LOC110255185 – C-type lectin domain-containing protein, Sus scrofa

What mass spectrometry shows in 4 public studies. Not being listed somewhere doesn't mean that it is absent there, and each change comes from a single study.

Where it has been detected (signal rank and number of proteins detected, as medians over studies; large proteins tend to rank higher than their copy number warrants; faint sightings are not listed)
- lung [no. 530 of 6100 (1 study)]
- small intestine submucosa [no. 250 of 1300 (1 study)]
- vocal fold [no. 850 of 1600 (1 study)]
- lung lower lobe [no. 2000 of 3200 (1 study)]

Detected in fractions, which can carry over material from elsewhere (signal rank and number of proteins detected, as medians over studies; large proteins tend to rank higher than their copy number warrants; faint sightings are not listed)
- small intestine, decellularized extracellular matrix [no. 12 of 320 (1 study)]
- stomach, decellularized extracellular matrix [no. 87 of 310 (1 study)]

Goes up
- adult pig vs piglet source tissue [decellularized stomach extracellular matrix from pigs]: 9.1× (n=3)